Culture medium of mouse CD8+ T cells 30 hours after activation compared with cell-free medium

OT-I CD8+ T cells from mice were stimulated with plate-bound anti-CD3 and soluble anti-CD28, and their medium was collected after 30 hours. Medium incubated for 30 hours without cells served as the comparison. By this time activated T cells are growing quickly and preparing to proliferate, which raises their demand for nutrients and nucleotide precursors.

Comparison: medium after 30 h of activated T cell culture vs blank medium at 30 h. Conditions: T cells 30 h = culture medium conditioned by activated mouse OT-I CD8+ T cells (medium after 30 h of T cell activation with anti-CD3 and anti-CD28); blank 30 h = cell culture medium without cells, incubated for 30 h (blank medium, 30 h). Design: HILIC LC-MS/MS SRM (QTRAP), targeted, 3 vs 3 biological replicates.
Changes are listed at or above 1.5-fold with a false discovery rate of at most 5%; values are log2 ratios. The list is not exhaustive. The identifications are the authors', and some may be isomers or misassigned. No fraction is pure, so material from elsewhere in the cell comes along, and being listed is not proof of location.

Of 166 compounds tested, 13 were higher and 7 lower in “T cells 30 h” than in “blank 30 h”.

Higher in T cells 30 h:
• 5'-Methylthioadenosine: +3.3, 3/3 agree
• Adenosine: +3.1, 3/3 agree
• Pyruvic acid: +2.9, 3/3 agree
• 2-Oxohexanoic acid: +2.5, 3/3 agree
• Deoxyuridine: +1.8, 3/3 agree
• Cytosine: +1.7, 3/3 agree
• Carbamoyl phosphate: +1.3, 3/3 agree
• 1-Methyladenosine: +1.2, 3/3 agree
• Acadesine: +1.1, 3/3 agree
• Cholesterol sulfate: +1.0, 3/3 agree
• N-Acetylalanine: +0.8, 3/3 agree
• 7-Methylguanosine: +0.7, 3/3 agree
• 3-Methylthiopropionic acid: +0.6, 3/3 agree

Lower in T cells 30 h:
• Hypoxanthine: -4.0, 3/3 agree
• Methylnicotinamide: -4.0, 3/3 agree
• Uridine: -3.4, 3/3 agree
• Cytidine: -2.8, 3/3 agree
• Taurine: -0.8, 3/3 agree
• Pyrophosphate: -0.7, 3/3 agree
• Methionine sulfoxide: -0.7, 3/3 agree

Hypoxanthine, uridine and cytidine fall 7- to 16-fold, pointing to uptake of salvageable nucleobases and nucleosides, and 1-methylnicotinamide falls about 16-fold. 5'-Methylthioadenosine, released during polyamine synthesis, rises 10-fold, with adenosine and pyruvate also strongly increased.